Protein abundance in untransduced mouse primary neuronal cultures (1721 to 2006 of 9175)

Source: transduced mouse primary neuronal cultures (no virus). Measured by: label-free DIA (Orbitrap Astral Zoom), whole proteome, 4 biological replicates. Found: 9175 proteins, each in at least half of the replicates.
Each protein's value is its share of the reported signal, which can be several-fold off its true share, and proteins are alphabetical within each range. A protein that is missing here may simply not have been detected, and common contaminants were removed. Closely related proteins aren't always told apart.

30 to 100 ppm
gene	accession	protein
Abhd12	Q99LR1	Lysophosphatidylserine lipase ABHD12
Abr	Q5SSL4	Active breakpoint cluster region-related protein
Acaa1a	Q921H8	3-ketoacyl-CoA thiolase A, peroxisomal
Acadm	P45952	Medium-chain specific acyl-CoA dehydrogenase, mitochondrial
Acot9	Q9R0X4	Acyl-coenzyme A thioesterase 9, mitochondrial
Acsf3	Q3URE1	Malonate--CoA ligase ACSF3, mitochondrial
Acss2	Q9QXG4	Acetyl-coenzyme A synthetase, cytoplasmic
Actr3b	Q641P0	Actin-related protein 3B
Add3	Q9QYB5	Gamma-adducin
Adissp	Q9D1K7	Adipose-secreted signaling protein
Adk	P55264	Adenosine kinase
Adsl	P54822	Adenylosuccinate lyase
Afg3l2	Q8JZQ2	Mitochondrial inner membrane m-AAA protease component AFG3L2
Agl	Agl	
Agps	Q8C0I1	Alkyldihydroxyacetonephosphate synthase, peroxisomal
Agrn	A2ASQ1	Agrin
Ak5	Q920P5	Adenylate kinase isoenzyme 5
Aldh1b1	Q9CZS1	Aldehyde dehydrogenase X, mitochondrial
Aldh3a2	P47740	Aldehyde dehydrogenase family 3 member A2
Aldh4a1	Q8CHT0	Delta-1-pyrroline-5-carboxylate dehydrogenase, mitochondrial
Ank3	G5E8K5	Ankyrin-3
Ankle2	Q6P1H6	Ankyrin repeat and LEM domain-containing protein 2
Ankmy2	Q3TPE9	Ankyrin repeat and MYND domain-containing protein 2
Aplp1	Q03157	Amyloid beta precursor like protein 1
Apoe	P08226	Apolipoprotein E
Arf2	Q8BSL7	ADP-ribosylation factor 2
Armcx4	Armcx4	
Arrb1	Q8BWG8	Beta-arrestin-1
Ascc3	E9PZJ8	Activating signal cointegrator 1 complex subunit 3
Atl2	Q6PA06	Atlastin-2
Atp1b3	P97370	Sodium/potassium-transporting ATPase subunit beta-3
Atp2b4	Q6Q477	Plasma membrane calcium-transporting ATPase 4
Birc6	O88738	Dual E2 ubiquitin-conjugating enzyme/E3 ubiquitin-protein ligase BIRC6
Bpnt1	Q9Z0S1	3'(2'),5'-bisphosphate nucleotidase 1
Brd8	Q8R3B7	Bromodomain-containing protein 8
Cacna2d2	Q6PHS9	Voltage-dependent calcium channel subunit alpha-2/delta-2
Capn2	O08529	Calpain-2 catalytic subunit
Capza1	P47753	F-actin-capping protein subunit alpha-1
Cars1	Q9ER72	Cysteine--tRNA ligase, cytoplasmic
Cbarp	Q66L44	Voltage-dependent calcium channel beta subunit-associated regulatory protein
Cbx3	P23198	Chromobox protein homolog 3
Ccdc47	Q9D024	PAT complex subunit CCDC47
Ccnyl1	D3YUJ3	Cyclin-Y-like protein 1
Cdh13	Q9WTR5	Cadherin-13
Celf1	P28659	CUGBP Elav-like family member 1
Chmp1a	Q921W0	Charged multivesicular body protein 1a
Chmp7	Q8R1T1	Charged multivesicular body protein 7
Chordc1	Q9D1P4	Cysteine and histidine-rich domain-containing protein 1
Clcn6	O35454	H(+)/Cl(-) exchange transporter 6
Cnbp	P53996	CCHC-type zinc finger nucleic acid binding protein
Cnnm2	Q3TWN3	Metal transporter CNNM2
Cog3	Q8CI04	Conserved oligomeric Golgi complex subunit 3
Cope	O89079	Coatomer subunit epsilon
Cops7b	Q8BV13	COP9 signalosome complex subunit 7b
Coro7	Q9D2V7	Coronin-7
Cox5b	P19536	Cytochrome c oxidase subunit 5B, mitochondrial
Cox7b	P56393	Cytochrome c oxidase subunit 7B, mitochondrial
Crbn	Q8C7D2	Protein cereblon
Crocc	Q8CJ40	Rootletin
Csnk1a1	Q8BK63	Casein kinase I isoform alpha
Cyb5r1	Q9DB73	NADH-cytochrome b5 reductase 1
Dctn5	Q9QZB9	Dynactin subunit 5
Ddb1	Q3U1J4	DNA damage-binding protein 1
Dhps	Q3TXU5	Deoxyhypusine synthase
Dmtn	Q9WV69	Dematin
Dpp3	Q99KK7	Dipeptidyl peptidase 3
Eif2b1	Q99LC8	Translation initiation factor eIF2B subunit alpha
Eif2b2	Q99LD9	Translation initiation factor eIF2B subunit beta
Eif4enif1	Q9EST3	Eukaryotic translation initiation factor 4E transporter
Enc1	O35709	Ectoderm-neural cortex protein 1
Erlec1	Q8VEH8	Endoplasmic reticulum lectin 1
Etf1	Q8BWY3	Eukaryotic peptide chain release factor subunit 1
Etfdh	Q921G7	Electron transfer flavoprotein-ubiquinone oxidoreductase, mitochondrial
Exoc4	O35382	Exocyst complex component 4
Fam135a	Q6NS59	Protein FAM135A
Fam162a	Q9D6U8	Protein FAM162A
Fam210b	Q9D8B6	Protein FAM210B, mitochondrial
Fam3c	Q91VU0	Protein FAM3C
Fbll1	Q80WS3	RNA 2'-O-methyltransferase FBLL1
Fhl1	P97447	Four and a half LIM domains protein 1
Fkbp8	O35465	Peptidyl-prolyl cis-trans isomerase FKBP8
Flot1	O08917	Flotillin-1
Flot2	Q60634	Flotillin-2
Fubp1	Q91WJ8	Far upstream element-binding protein 1
Fxr1	Q61584	RNA-binding protein FXR1
G6pdx	Q00612	Glucose-6-phosphate 1-dehydrogenase X
Gabarapl2	P60521	Gamma-aminobutyric acid receptor-associated protein-like 2
Gart	Q64737	Trifunctional purine biosynthetic protein adenosine-3
Gatad1	Q920S3	GATA zinc finger domain-containing protein 1
Gba1	P17439	Lysosomal acid glucosylceramidase
Ggt7	Q99JP7	Glutathione hydrolase 7
Glmp	Q9JHJ3	Glycosylated lysosomal membrane protein
Gmpr2	Q99L27	GMP reductase 2
Golt1b	Q9CR60	Vesicle transport protein GOT1B
Grik2	P39087	Glutamate receptor ionotropic, kainate 2
Gtf3c5	Q8R2T8	General transcription factor 3C polypeptide 5
Hagh	Q99KB8	Hydroxyacylglutathione hydrolase, mitochondrial
Hccs	P53702	Holocytochrome c-type synthase
Heatr1	Heatr1	
Hm13	Q9D8V0	Signal peptide peptidase
Hsd17b4	P51660	Peroxisomal multifunctional enzyme type 2
Iars2	Q8BIJ6	Isoleucine--tRNA ligase, mitochondrial
Igsf3	Q6ZQA6	Immunoglobulin superfamily member 3
Igsf8	Q8R366	Immunoglobulin superfamily member 8
Impdh2	P24547	Inosine-5'-monophosphate dehydrogenase 2
Inpp4a	Q9EPW0	Inositol polyphosphate-4-phosphatase type I A
Ints4	Q8CIM8	Integrator complex subunit 4
Ipo9	Q91YE6	Importin-9
Jagn1	Q5XKN4	Protein jagunal homolog 1
Jakmip1	Q8BVL9	Janus kinase and microtubule-interacting protein 1
Kctd12	Q6WVG3	BTB/POZ domain-containing protein KCTD12
Kif1a	P33173	Kinesin-like protein KIF1A
Kif21a	Q9QXL2	Kinesin-like protein KIF21A
Kif3a	P28741	Kinesin-like protein KIF3A
Kif3b	Q61771	Kinesin-like protein KIF3B
Krtcap2	Q5RL79	Dolichyl-diphosphooligosaccharide--protein glycosyltransferase subunit KCP2
Lemd2	Q6DVA0	LEM domain-containing protein 2
Lgals8	Q9JL15	Galectin-8
Lmnb2	P21619	Lamin-B2
Lsm14b	Q8CGC4	Protein LSM14 homolog B
Lsm4	Q9QXA5	U6 snRNA-associated Sm-like protein LSm4
Luc7l2	Q7TNC4	Putative RNA-binding protein Luc7-like 2
Map7d1	A2AJI0	MAP7 domain-containing protein 1
Marchf5	Q3KNM2	E3 ubiquitin-protein ligase MARCHF5
Mat2b	Q99LB6	Methionine adenosyltransferase 2 subunit beta
Mboat7	Q8CHK3	Membrane-bound acylglycerophosphatidylinositol O-acyltransferase MBOAT7
Mcm3ap	Q9WUU9	Germinal-center associated nuclear protein
Mcmbp	Q8R3C0	Mini-chromosome maintenance complex-binding protein
Mcu	Q3UMR5	Calcium uniporter protein, mitochondrial
Me3	Q8BMF3	NADP-dependent malic enzyme, mitochondrial
Mecr	Q9DCS3	Enoyl-[acyl-carrier-protein] reductase, mitochondrial
Mfge8	P21956	Lactadherin
Mpp2	Q9WV34	MAGUK p55 subfamily member 2
Mpv17	P19258	Mitochondrial inner membrane protein Mpv17
Mrpl10	Q3TBW2	Large ribosomal subunit protein uL10m
Mrpl17	Q9D8P4	Large ribosomal subunit protein bL17m
Mrpl19	Q9D338	Large ribosomal subunit protein bL19m
Mrps27	Q8BK72	Small ribosomal subunit protein mS27
Mrps33	Q9D2R8	Small ribosomal subunit protein mS33
Mrps34	Q9JIK9	Small ribosomal subunit protein mS34
Mrps5	Q99N87	Small ribosomal subunit protein uS5m
Msmo1	Q9CRA4	Methylsterol monooxygenase 1
Mta1	Q8K4B0	Metastasis-associated protein MTA1
Mta2	Q9R190	Metastasis-associated protein MTA2
Mydgf	Q9CPT4	Myeloid-derived growth factor
Myo18a	Q9JMH9	Unconventional myosin-XVIIIa
Myt1l	P97500	Myelin transcription factor 1-like protein
Naa15	Q80UM3	N-alpha-acetyltransferase 15, NatA auxiliary subunit
Nat10	Q8K224	RNA cytidine acetyltransferase
Naxd	Q9CZ42	ATP-dependent (S)-NAD(P)H-hydrate dehydratase
Ncln	Q8VCM8	BOS complex subunit NCLN
Ndn	P25233	Necdin
Ndufv2	Q9D6J6	NADH dehydrogenase [ubiquinone] flavoprotein 2, mitochondrial
Neo1	P97798	Neogenin
Nf1	Q04690	Neurofibromin
Ngef	Q8CHT1	Ephexin-1
Nolc1	E9Q5C9	Nucleolar and coiled-body phosphoprotein 1
Nucks1	Q80XU3	Nuclear ubiquitous casein and cyclin-dependent kinase substrate 1
Nudt2	P56380	Bis(5'-nucleosyl)-tetraphosphatase [asymmetrical]
Nutf2	P61971	Nuclear transport factor 2
Nwd2	Q6P5U7	NACHT and WD repeat domain-containing protein 2
Ocrl	Q6NVF0	Inositol polyphosphate 5-phosphatase OCRL
Ogt	Q8CGY8	UDP-N-acetylglucosamine--peptide N-acetylglucosaminyltransferase 110 kDa subunit
Opcml	Opcml	
Optn	Q8K3K8	Optineurin
Osbpl7	Osbpl7	
Oxa1l	Q8BGA9	Mitochondrial inner membrane protein OXA1L
Oxnad1	Q8VE38	Oxidoreductase NAD-binding domain-containing protein 1
Pak2	Q8CIN4	Serine/threonine-protein kinase PAK 2
Panx1	Q9JIP4	Pannexin-1
Pcyt1b	Q811Q9	Choline-phosphate cytidylyltransferase B
Pelp1	Q9DBD5	Proline-, glutamic acid- and leucine-rich protein 1
Pgam2	O70250	Phosphoglycerate mutase 2
Pgls	Q9CQ60	6-phosphogluconolactonase
Phyhip	Q8K0S0	Phytanoyl-CoA hydroxylase-interacting protein
Plaa	P27612	Phospholipase A-2-activating protein
Plppr1	Q8BFZ2	Phospholipid phosphatase-related protein type 1
Pmm1	O35621	Phosphomannomutase 1
Pnn	O35691	Pinin
Ppm1h	Q3UYC0	Protein phosphatase 1H
Ppp4r1	Q8K2V1	Serine/threonine-protein phosphatase 4 regulatory subunit 1
Prdx6	O08709	Peroxiredoxin-6
Preb	Q9WUQ2	Guanine nucleotide-exchange factor SEC12
Prkar1b	P12849	cAMP-dependent protein kinase type I-beta regulatory subunit
Prkce	P16054	Protein kinase C epsilon type
Prpf40b	Q80W14	Pre-mRNA-processing factor 40 homolog B
Prrc2a	Q7TSC1	Protein PRRC2A
Psme3	P61290	Proteasome activator complex subunit 3
Ptges2	Q8BWM0	Prostaglandin E synthase 2
Ptpn11	P35235	Tyrosine-protein phosphatase non-receptor type 11
Ptprm	P28828	Receptor-type tyrosine-protein phosphatase mu
Pygl	Q9ET01	Glycogen phosphorylase, liver form
Rab21	P35282	Ras-related protein Rab-21
Rab34	Q64008	Ras-related protein Rab-34
Rab4b	Q91ZR1	Ras-related protein Rab-4B
Rab8a	P55258	Ras-related protein Rab-8A
Ralb	Q9JIW9	Ras-related protein Ral-B
Rap1a	P62835	Ras-related protein Rap-1A
Rap2b	P61226	Ras-related protein Rap-2b
Rb1cc1	Q9ESK9	RB1-inducible coiled-coil protein 1
Rbbp4	Q60972	Histone-binding protein RBBP4
Rbm17	Q8JZX4	Splicing factor 45
Rbm39	Q8VH51	RNA-binding protein 39
Rhot1	Q8BG51	Mitochondrial Rho GTPase 1
Ripor1	Q68FE6	Rho family-interacting cell polarization regulator 1
Rmnd1	Q8CI78	Required for meiotic nuclear division protein 1 homolog
Rnf10	Q3UIW5	E3 ubiquitin-protein ligase RNF10
Rnf14	Q9JI90	E3 ubiquitin-protein ligase RNF14
Rnh1	Q91VI7	Ribonuclease inhibitor
Rpap3	Q9D706	RNA polymerase II-associated protein 3
Rplp1	P47955	Large ribosomal subunit protein P1
Rps21	Q9CQR2	Small ribosomal subunit protein eS21
Rps28	P62858	Small ribosomal subunit protein eS28
Sap18	O55128	Histone deacetylase complex subunit SAP18
Sart1	Q9Z315	U4/U6.U5 tri-snRNP-associated protein 1
Sdk2	Q6V4S5	Protein sidekick-2
Sec13	Q9D1M0	Protein SEC13 homolog
Sec24c	Sec24c	
Sec61a2	Q9JLR1	Protein transport protein Sec61 subunit alpha isoform 2
Sec62	Q8BU14	Translocation protein SEC62
Sema7a	Q9QUR8	Semaphorin-7A
Septin9	Q80UG5	Septin-9
Sestd1	Q80UK0	SEC14 domain and spectrin repeat-containing protein 1
Sez6l2	Q4V9Z5	Seizure 6-like protein 2
Sf3a3	Q9D554	Splicing factor 3A subunit 3
Sfxn5	Q925N0	Sideroflexin-5
Sgip1	Q8VD37	SH3-containing GRB2-like protein 3-interacting protein 1
Sh3bgrl	Q9JJU8	Adapter Sh3bgrl
Sike1	Q9CPR7	Suppressor of IKBKE 1
Skp1	Q9WTX5	S-phase kinase-associated protein 1
Slc25a23	Q6GQS1	Mitochondrial adenyl nucleotide antiporter SLC25A23
Slc25a27	Q9D6D0	Mitochondrial uncoupling protein 4
Slc6a17	Q8BJI1	Sodium-dependent neutral amino acid transporter SLC6A17
Slc8a2	Q8K596	Sodium/calcium exchanger 2
Slc9a1	Q61165	Sodium/hydrogen exchanger 1
Smarca4	Q3TKT4	SWI/SNF-related matrix-associated actin-dependent regulator of chromatin subfamily A member 4
Smc1a	Q9CU62	Structural maintenance of chromosomes protein 1A
Smpd3	Q9JJY3	Sphingomyelin phosphodiesterase 3
Son	Q9QX47	Protein SON
Sos2	Q02384	Son of sevenless homolog 2
Spag9	Q58A65	C-Jun-amino-terminal kinase-interacting protein 4
Specc1l	Q2KN98	Cytospin-A
Spr	Q64105	Sepiapterin reductase
Src	P05480	Proto-oncogene tyrosine-protein kinase Src
Srrm2	Q8BTI8	Serine/arginine repetitive matrix protein 2
Srsf10	Q9R0U0	Serine/arginine-rich splicing factor 10
Srsf6	Q3TWW8	Serine/arginine-rich splicing factor 6
Stim1	P70302	Stromal interaction molecule 1
Stub1	Q9WUD1	E3 ubiquitin-protein ligase CHIP
Sugt1	Q9CX34	Protein SGT1 homolog
Sult4a1	P63046	Sulfotransferase 4A1
Supt16h	Q920B9	FACT complex subunit SPT16
Syngap1	F6SEU4	Ras/Rap GTPase-activating protein SynGAP
Syt11	Q9R0N3	Synaptotagmin-11
Tars3	Q8BLY2	Threonine--tRNA ligase 2, cytoplasmic
Tbc1d15	Q9CXF4	TBC1 domain family member 15
Tcf20	Q9EPQ8	Transcription factor 20
Tdrkh	Q80VL1	Tudor and KH domain-containing protein
Tecpr1	Q80VP0	Tectonin beta-propeller repeat-containing protein 1
Tex10	Q3URQ0	Testis-expressed protein 10
Thnsl1	Q8BH55	Threonine synthase-like 1
Thsd7a	Q69ZU6	Thrombospondin type-1 domain-containing protein 7A
Tln2	Q71LX4	Talin-2
Tm9sf2	P58021	Transmembrane 9 superfamily member 2
Tmem106b	Q80X71	Transmembrane protein 106B
Tmem11	Q8BK08	Transmembrane protein 11, mitochondrial
Tmem33	Q9CR67	Transmembrane protein 33
Tnik	P83510	Traf2 and NCK-interacting protein kinase
Trappc6b	Q9D289	Trafficking protein particle complex subunit 6B
Trio	Q0KL02	Triple functional domain protein
Trrap	Q80YV3	Transformation/transcription domain-associated protein
Tspan7	Q62283	Tetraspanin-7
Ttc3	O88196	E3 ubiquitin-protein ligase TTC3
Ttyh1	Q9D3A9	Protein tweety homolog 1
Txnl1	Q8CDN6	Thioredoxin-like protein 1
Uba3	Q8C878	NEDD8-activating enzyme E1 catalytic subunit
Ube2d1	P61080	Ubiquitin-conjugating enzyme E2 D1
Ube2o	Q6ZPJ3	(E3-independent) E2 ubiquitin-conjugating enzyme UBE2O
Ube3a	O08759	Ubiquitin-protein ligase E3A
Ube4b	Q9ES00	Ubiquitin conjugation factor E4 B
Ubxn6	Q99PL6	UBX domain-containing protein 6
Uchl3	Q9JKB1	Ubiquitin carboxyl-terminal hydrolase isozyme L3
Uqcrb	Q9D855	Cytochrome b-c1 complex subunit 7
Xylt1	Q811B1	Xylosyltransferase 1
Zmym3	Q9JLM4	Zinc finger MYM-type protein 3
Znfx1	Q8R151	NFX1-type zinc finger-containing protein 1